== Rattus norvegicus Cdip1 – Cell death-inducing p53-target protein 1 ==

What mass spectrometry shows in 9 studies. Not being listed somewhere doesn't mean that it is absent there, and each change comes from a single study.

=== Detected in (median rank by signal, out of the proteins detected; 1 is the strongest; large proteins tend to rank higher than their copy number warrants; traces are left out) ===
* medial prefrontal cortex  no. 1400 of 4500 (1 study)
* lateral septum  no. 2000 of 3800 (1 study)
* spinal cord  no. 2500 of 5500 (2 studies, 1500 to 3400)
* hippocampus  no. 2600 of 4400 (3 studies, 1800 to 5100)
* medial amygdala  no. 2900 of 4500 (1 study)

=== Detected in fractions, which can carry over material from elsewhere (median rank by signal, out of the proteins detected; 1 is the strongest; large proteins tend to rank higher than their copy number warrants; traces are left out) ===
* brain, synaptic vesicles  no. 350 of 2300 (2 studies, 300 to 400)

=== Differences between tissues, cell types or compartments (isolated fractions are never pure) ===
* synaptic vesicle fraction vs synaptosome fraction [Rattus norvegicus brain]: 4.3-fold higher (n=3)